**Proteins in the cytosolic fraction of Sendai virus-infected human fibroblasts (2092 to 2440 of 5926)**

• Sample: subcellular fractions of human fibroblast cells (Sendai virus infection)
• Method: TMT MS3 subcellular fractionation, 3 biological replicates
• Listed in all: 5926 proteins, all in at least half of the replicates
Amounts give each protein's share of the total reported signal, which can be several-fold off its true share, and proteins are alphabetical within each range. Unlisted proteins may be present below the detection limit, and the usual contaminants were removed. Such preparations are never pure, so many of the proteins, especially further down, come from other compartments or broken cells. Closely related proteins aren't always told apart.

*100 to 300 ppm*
AK2 (Adenylate kinase 2, mitochondrial); DNAJC8 (DnaJ homolog subfamily C member 8); EIF4ENIF1 (Eukaryotic translation initiation factor 4E transporter); HP1BP3 (Heterochromatin protein 1-binding protein 3); RAB5C (Ras-related protein Rab-5C); SLAIN2 (SLAIN motif-containing protein 2).

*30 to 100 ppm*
AAMDC (Mth938 domain-containing protein); AAR2 (Protein AAR2 homolog); ABHD12 (Lysophosphatidylserine lipase ABHD12); ABI1 (Abl interactor 1); ACAA2 (3-ketoacyl-CoA thiolase, mitochondrial); ACACB (Acetyl-CoA carboxylase 2); ACADM (Medium-chain specific acyl-CoA dehydrogenase, mitochondrial); ACBD6 (Acyl-CoA-binding domain-containing protein 6); ADAMTS1 (A disintegrin and metalloproteinase with thrombospondin motifs 1); AFAP1 (Actin filament-associated protein 1); AMOTL2 (Angiomotin-like protein 2); ANAPC1 (Anaphase-promoting complex subunit 1); ANAPC7 (Anaphase-promoting complex subunit 7); ANKS1A (Ankyrin repeat and SAM domain-containing protein 1A).
APPL1 (DCC-interacting protein 13-alpha); ARF4 (ADP-ribosylation factor 4); ARFIP2 (Arfaptin-2); ARID1A (AT-rich interactive domain-containing protein 1A); ARMC8 (Armadillo repeat-containing protein 8); AVEN (Cell death regulator Aven); AVL9 (Late secretory pathway protein AVL9 homolog); BAIAP2 (BAR/IMD domain-containing adapter protein 2); BIN3 (Bridging integrator 3); BIRC2 (Baculoviral IAP repeat-containing protein 2); BMP2K (BMP-2-inducible protein kinase); BMS1 (Ribosome biogenesis protein BMS1 homolog); BRCC3 (Lys-63-specific deubiquitinase BRCC36); BUB1 (Mitotic checkpoint serine/threonine-protein kinase BUB1).
BUB3 (Mitotic checkpoint protein BUB3); BYSL (Bystin); C12orf57 (Protein C10); C17orf75 (Protein Njmu-R1); C1QBP (Complement component 1 Q subcomponent-binding protein, mitochondrial); CAMK1 (Calcium/calmodulin-dependent protein kinase type 1); CAMSAP1 (Calmodulin-regulated spectrin-associated protein 1); CAND2 (Cullin-associated NEDD8-dissociated protein 2); CASP1 (Caspase-1); CBFB (Core-binding factor subunit beta); CBX5 (Chromobox protein homolog 5); CC2D1A (Coiled-coil and C2 domain-containing protein 1A); CCDC22 (Coiled-coil domain-containing protein 22); CCDC43 (Coiled-coil domain-containing protein 43).
CCDC51 (Mitochondrial potassium channel); CCDC9 (Coiled-coil domain-containing protein 9); CCDC93 (Coiled-coil domain-containing protein 93); CD109 (CD109 antigen); CDC23 (Cell division cycle protein 23 homolog); CDC34 (Ubiquitin-conjugating enzyme E2 R1); CDK13 (Cyclin-dependent kinase 13); CEP152 (Centrosomal protein of 152 kDa); CEP192 (Centrosomal protein of 192 kDa); CEP43 (Centrosomal protein 43); CHM (Rab proteins geranylgeranyltransferase component A 1); CHMP1B (Charged multivesicular body protein 1b); CHMP4A (Charged multivesicular body protein 4a); CHMP7 (Charged multivesicular body protein 7).
CKAP2 (Cytoskeleton-associated protein 2); CLNS1A (Methylosome subunit pICln); CLPX (ATP-dependent clpX-like chaperone, mitochondrial); COL5A2 (Collagen alpha-2(V) chain); COPZ1 (Coatomer subunit zeta-1); CPD (Carboxypeptidase D); CPOX (Oxygen-dependent coproporphyrinogen-III oxidase, mitochondrial); CPSF2 (Cleavage and polyadenylation specificity factor subunit 2); CSNK1A1 (Casein kinase I isoform alpha); CSTF2T (Cleavage stimulation factor subunit 2 tau variant); CTNNBL1 (Beta-catenin-like protein 1); CWC22 (Pre-mRNA-splicing factor CWC22 homolog); CWC27 (Spliceosome-associated protein CWC27 homolog); DCAF8 (DDB1- and CUL4-associated factor 8).
DCTN5 (Dynactin subunit 5); DCTN6 (Dynactin subunit 6); DDX19A (ATP-dependent RNA helicase DDX19A); DENND4C (DENN domain-containing protein 4C); DHX8 (ATP-dependent RNA helicase DHX8); DIP2B (Disco-interacting protein 2 homolog B); DLD (Dihydrolipoyl dehydrogenase, mitochondrial); DNAAF10 (Dynein axonemal assembly factor 10); DNAJB6 (DnaJ homolog subfamily B member 6); DNAJC2 (DnaJ homolog subfamily C member 2); DNAJC6 (Auxilin); DNM1 (Dynamin-1); DNM3 (Dynamin-3); DTD1 (D-aminoacyl-tRNA deacylase 1).
DTX3L (E3 ubiquitin-protein ligase DTX3L); DUS3L (tRNA-dihydrouridine(47) synthase [NAD(P)(+)]-like); DYRK1A (Dual specificity tyrosine-phosphorylation-regulated kinase 1A); ECE1 (Endothelin-converting enzyme 1); ECHS1 (Enoyl-CoA hydratase, mitochondrial); EIF2D (Eukaryotic translation initiation factor 2D); EMC1 (ER membrane protein complex subunit 1); ERAP2 (Endoplasmic reticulum aminopeptidase 2); ETFB (Electron transfer flavoprotein subunit beta); ETHE1 (Persulfide dioxygenase ETHE1, mitochondrial); EXOC2 (Exocyst complex component 2); EXOC7 (Exocyst complex component 7); EXOSC7 (Exosome complex component RRP42); FAM107B (Protein FAM107B).
FAM91A1 (Protein FAM91A1); FBXL18 (F-box/LRR-repeat protein 18); FEN1 (Flap endonuclease 1); FTL (Ferritin light chain); GBP2 (Guanylate-binding protein 2); GGA1 (ADP-ribosylation factor-binding protein GGA1); GIPC1 (PDZ domain-containing protein GIPC1); GLTP (Glycolipid transfer protein); GPD2 (Glycerol-3-phosphate dehydrogenase, mitochondrial); GRK2 (Beta-adrenergic receptor kinase 1); GSK3B (Glycogen synthase kinase-3 beta); GSPT2 (Eukaryotic peptide chain release factor GTP-binding subunit ERF3B); GSTK1 (Glutathione S-transferase kappa 1); GTF2B (Transcription initiation factor IIB).
GTF2E2 (Transcription initiation factor IIE subunit beta); GTF3C1 (General transcription factor 3C polypeptide 1); HEATR6 (HEAT repeat-containing protein 6); HECW2 (E3 ubiquitin-protein ligase HECW2); HLCS (Biotin--protein ligase); HS1BP3 (HCLS1-binding protein 3); HSPE1 (10 kDa heat shock protein, mitochondrial); HSPG2 (Basement membrane-specific heparan sulfate proteoglycan core protein); IDH3A (Isocitrate dehydrogenase [NAD] subunit alpha, mitochondrial); INPP1 (Inositol polyphosphate 1-phosphatase); IREB2 (Iron-responsive element-binding protein 2); ISG20 (Interferon-stimulated gene 20 kDa protein); IWS1 (Protein IWS1 homolog); JAK1 (Tyrosine-protein kinase JAK1).
KANK1 (KN motif and ankyrin repeat domain-containing protein 1); KATNAL1 (Katanin p60 ATPase-containing subunit A-like 1); KCMF1 (E3 ubiquitin-protein ligase KCMF1); KIF14 (Kinesin-like protein KIF14); KIF23 (Kinesin-like protein KIF23); KIF7 (Kinesin-like protein KIF7); LAMB2 (Laminin subunit beta-2); LARP4 (La-related protein 4); LIMK2 (LIM domain kinase 2); LSM14A (Protein LSM14 homolog A); LSM7 (U6 snRNA-associated Sm-like protein LSm7); LYPLA2 (Acyl-protein thioesterase 2); MAD1L1 (Mitotic spindle assembly checkpoint protein MAD1); MAP3K6 (Mitogen-activated protein kinase kinase kinase 6).
MAP4K5 (Mitogen-activated protein kinase kinase kinase kinase 5); MAPRE2 (Microtubule-associated protein RP/EB family member 2); MARCKSL1 (MARCKS-related protein); MBNL1 (Muscleblind-like protein 1); MDC1 (Mediator of DNA damage checkpoint protein 1); MEPCE (7SK snRNA methylphosphate capping enzyme); METTL26 (Methyltransferase-like 26); MIB1 (E3 ubiquitin-protein ligase MIB1); MID1 (E3 ubiquitin-protein ligase Midline-1); MIER1 (Mesoderm induction early response protein 1); MINDY3 (Ubiquitin carboxyl-terminal hydrolase MINDY-3); MLH1 (DNA mismatch repair protein Mlh1); MOB4 (MOB-like protein phocein); MRE11 (Double-strand break repair protein MRE11).
MRTO4 (mRNA turnover protein 4 homolog); MTMR2 (Phosphatidylinositol-3,5-bisphosphate 3-phosphatase MTMR2); MX2 (Interferon-induced GTP-binding protein Mx2); MYCBP (c-Myc-binding protein); NAA35 (N-alpha-acetyltransferase 35, NatC auxiliary subunit); NANP (N-acylneuraminate-9-phosphatase); NBAS (NBAS subunit of NRZ tethering complex); NCALD (Neurocalcin-delta); NCBP1 (Nuclear cap-binding protein subunit 1); NCOR1 (Nuclear receptor corepressor 1); NECAP2 (Adaptin ear-binding coat-associated protein 2); NELFE (Negative elongation factor E); NMI (N-myc-interactor); NOB1 (RNA-binding protein NOB1).
NOSIP (Nitric oxide synthase-interacting protein); NQO2 (Ribosyldihydronicotinamide dehydrogenase [quinone]); NT5E (5'-nucleotidase); NUDCD2 (NudC domain-containing protein 2); NUP155 (Nuclear pore complex protein Nup155); NUP62 (Nuclear pore glycoprotein p62); OAS3 (2'-5'-oligoadenylate synthase 3); OCRL (Inositol polyphosphate 5-phosphatase OCRL); OSBPL1A (Oxysterol-binding protein-related protein 1); OVCA2 (Esterase OVCA2); PAAF1 (Proteasomal ATPase-associated factor 1); PAF1 (RNA polymerase II-associated factor 1 homolog); PAFAH1B2 (Platelet-activating factor acetylhydrolase IB subunit alpha2); PANK2 (Pantothenate kinase 2, mitochondrial).
PAWR (PRKC apoptosis WT1 regulator protein); PAXX (Protein PAXX); PCID2 (PCI domain-containing protein 2); PCK2 (Phosphoenolpyruvate carboxykinase [GTP], mitochondrial); PDCD10 (Programmed cell death protein 10); PDCD6 (Programmed cell death protein 6); PDE4DIP (Myomegalin); PDLIM4 (PDZ and LIM domain protein 4); PEAK1 (Inactive tyrosine-protein kinase PEAK1); PES1 (Pescadillo homolog); PEX5 (Peroxisomal targeting signal 1 receptor); PHB1 (Prohibitin 1); PI4K2A (Phosphatidylinositol 4-kinase type 2-alpha); PI4KA (Phosphatidylinositol 4-kinase alpha).
PIK3CA (Phosphatidylinositol 4,5-bisphosphate 3-kinase catalytic subunit alpha isoform); PKIG (cAMP-dependent protein kinase inhibitor gamma); PKN1 (Serine/threonine-protein kinase N1); PLCD1 (1-phosphatidylinositol 4,5-bisphosphate phosphodiesterase delta-1); PLEKHA2 (Pleckstrin homology domain-containing family A member 2); PLXNB2 (Plexin-B2); POLR1C (DNA-directed RNA polymerases I and III subunit RPAC1); POLR2E (DNA-directed RNA polymerases I, II, and III subunit RPABC1); POP1 (Ribonucleases P/MRP protein subunit POP1); PPCS (Phosphopantothenate--cysteine ligase); PPP1R12C (Protein phosphatase 1 regulatory subunit 12C); PPP1R2 (Protein phosphatase inhibitor 2); PPP1R9B (Neurabin-2); PPP4R3A (Serine/threonine-protein phosphatase 4 regulatory subunit 3A).
PPP6R2 (Serine/threonine-protein phosphatase 6 regulatory subunit 2); PRKCI (Protein kinase C iota type); PSMB10 (Proteasome subunit beta type-10); PSMG2 (Proteasome assembly chaperone 2); PSMG3 (Proteasome assembly chaperone 3); PTEN (Phosphatidylinositol 3,4,5-trisphosphate 3-phosphatase and dual-specificity protein phosphatase PTEN); Q6ZSR9 (Uncharacterized protein FLJ45252); QTRT1 (Queuine tRNA-ribosyltransferase catalytic subunit 1); QTRT2 (Queuine tRNA-ribosyltransferase accessory subunit 2); R3HCC1 (R3H and coiled-coil domain-containing protein 1); RAB11B (Ras-related protein Rab-11B); RAB6A (Ras-related protein Rab-6A); RABEPK (Rab9 effector protein with kelch motifs); RANBP9 (Ran-binding protein 9).
RAPGEF6 (Rap guanine nucleotide exchange factor 6); RASA4 (Ras GTPase-activating protein 4); RCC2 (Protein RCC2); RHOB (Rho-related GTP-binding protein RhoB); RNASEH2A (Ribonuclease H2 subunit A); RNF113A (E3 ubiquitin-protein ligase RNF113A); RNF20 (E3 ubiquitin-protein ligase BRE1A); RNF214 (RING finger protein 214); RNF25 (E3 ubiquitin-protein ligase RNF25); RNF40 (E3 ubiquitin-protein ligase BRE1B); RPL26L1 (Ribosomal protein uL24-like); RPL28 (Large ribosomal subunit protein eL28); RPL29 (Large ribosomal subunit protein eL29); RPL36A (Large ribosomal subunit protein eL42).
RPLP0 (Large ribosomal subunit protein uL10); RPS25 (Small ribosomal subunit protein eS25); RPS26 (Small ribosomal subunit protein eS26); RPS28 (Small ribosomal subunit protein eS28); RPS6KA1 (Ribosomal protein S6 kinase alpha-1); RPUSD2 (Pseudouridylate synthase RPUSD2); RTRAF (RNA transcription, translation and transport factor protein); S100A13 (Protein S100-A13); SAMD9L (Sterile alpha motif domain-containing protein 9-like); SAP30BP (SAP30-binding protein); SAR1B (Small COPII coat GTPase SAR1B); SCLY (Selenocysteine lyase); SCUBE3 (Signal peptide, CUB and EGF-like domain-containing protein 3); SCYL2 (SCY1-like protein 2).
SDF4 (45 kDa calcium-binding protein); SEC14L1 (SEC14-like protein 1); SEC63 (Translocation protein SEC63 homolog); SEPTIN11 (Septin-11); SFN (14-3-3 protein sigma); SFRP1 (Secreted frizzled-related protein 1); SH3BP1 (SH3 domain-binding protein 1); SH3BP4 (SH3 domain-binding protein 4); SHPK (Sedoheptulokinase); SHTN1 (Shootin-1); SIPA1 (Signal-induced proliferation-associated protein 1); SIPA1L3 (Signal-induced proliferation-associated 1-like protein 3); SIRT1 (NAD-dependent protein deacetylase sirtuin-1); SKA3 (Spindle and kinetochore-associated protein 3).
SMAD4 (Mothers against decapentaplegic homolog 4); SMARCA4 (SWI/SNF-related matrix-associated actin-dependent regulator of chromatin subfamily A member 4); SMARCAD1 (SWI/SNF-related matrix-associated actin-dependent regulator of chromatin subfamily A containing DEAD/H box 1); SNRPA (U1 small nuclear ribonucleoprotein A); SNX18 (Sorting nexin-18); SNX7 (Sorting nexin-7); SOD2 (Superoxide dismutase [Mn], mitochondrial); SOS1 (Son of sevenless homolog 1); SP100 (Nuclear autoantigen Sp-100); SRPK2 (SRSF protein kinase 2); SRR (Serine racemase); SSH3 (Protein phosphatase Slingshot homolog 3); STK38 (Serine/threonine-protein kinase 38); STXBP1 (Syntaxin-binding protein 1).
STXBP4 (Syntaxin-binding protein 4); SUCLG2 (Succinate--CoA ligase [GDP-forming] subunit beta, mitochondrial); TAF7 (Transcription initiation factor TFIID subunit 7); TAOK3 (Serine/threonine-protein kinase TAO3); TAX1BP1 (Tax1-binding protein 1); TECPR2 (Tectonin beta-propeller repeat-containing protein 2); TELO2 (Telomere length regulation protein TEL2 homolog); TEP1 (Telomerase protein component 1); THG1L (Probable tRNA(His) guanylyltransferase); TLR9 (Toll-like receptor 9); TMEM43 (Transmembrane protein 43); TNFAIP2 (Tumor necrosis factor alpha-induced protein 2); TNIK (TRAF2 and NCK-interacting protein kinase); TNS1 (Tensin-1).
TOM1 (Target of Myb1 membrane trafficking protein); TOMM70 (Mitochondrial import receptor subunit TOM70); TRAF2 (TNF receptor-associated factor 2); TRAPPC12 (Trafficking protein particle complex subunit 12); TRIM3 (Tripartite motif-containing protein 3); TRRAP (Transformation/transcription domain-associated protein); TTPAL (Alpha-tocopherol transfer protein-like); TUBGCP2 (Gamma-tubulin complex component 2); TUBGCP3 (Gamma-tubulin complex component 3); TUT4 (Terminal uridylyltransferase 4); U2SURP (U2 snRNP-associated SURP motif-containing protein); UBAP1 (Ubiquitin-associated protein 1); UBE2S (Ubiquitin-conjugating enzyme E2 S); UBE2V2 (Ubiquitin-conjugating enzyme E2 variant 2).
UBQLN1 (Ubiquilin-1); UBQLN4 (Ubiquilin-4); UFL1 (E3 UFM1-protein ligase 1); USP32 (Ubiquitin carboxyl-terminal hydrolase 32); USP39 (Ubiquitin carboxyl-terminal hydrolase 39); USP53 (Ubiquitin carboxyl-terminal hydrolase 53); UTP20 (Small subunit processome component 20 homolog); VAC14 (Protein VAC14 homolog); VASP (Vasodilator-stimulated phosphoprotein); VIPAS39 (Spermatogenesis-defective protein 39 homolog); VPS11 (Vacuolar protein sorting-associated protein 11 homolog); VPS16 (Vacuolar protein sorting-associated protein 16 homolog); VPS18 (Vacuolar protein sorting-associated protein 18 homolog); VPS33B (Vacuolar protein sorting-associated protein 33B).
VPS41 (Vacuolar protein sorting-associated protein 41 homolog); WASHC2C (WASH complex subunit 2C); WASL (Actin nucleation-promoting factor WASL); WBP2 (WW domain-binding protein 2); WBP4 (WW domain-binding protein 4); WDR4 (tRNA (guanine-N(7)-)-methyltransferase non-catalytic subunit WDR4); WDR6 (tRNA (34-2'-O)-methyltransferase regulator WDR6); WDR62 (WD repeat-containing protein 62); WNT5A (Protein Wnt-5a); WRAP53 (Telomerase Cajal body protein 1); XIAP (E3 ubiquitin-protein ligase XIAP); XRCC4 (DNA repair protein XRCC4); YKT6 (Synaptobrevin homolog YKT6); ZC3H12C (Probable ribonuclease ZC3H12C).
ZC3H7A (Zinc finger CCCH domain-containing protein 7A); ZC3HAV1L (Zinc finger CCCH-type antiviral protein 1-like); ZFAND1 (AN1-type zinc finger protein 1); ZFP36L2 (mRNA decay activator protein ZFP36L2); ZMIZ1 (Zinc finger MIZ domain-containing protein 1); ZNG1A (Zinc-regulated GTPase metalloprotein activator 1A); ZSWIM8 (Zinc finger SWIM domain-containing protein 8).